# APZ42_014160 (NADH dehydrogenase [ubiquinone] 1 beta subcomplex subunit 8, mitochondrial) in Daphnia magna

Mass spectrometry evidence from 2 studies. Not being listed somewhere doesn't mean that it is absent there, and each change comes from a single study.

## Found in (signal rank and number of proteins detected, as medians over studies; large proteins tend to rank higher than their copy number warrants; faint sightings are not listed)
* whole body — rank 1200 of 4400 (1 study)
* gut — rank 1400 of 5000 (1 study)
* whole organism — rank 1100 of 2300 (1 study)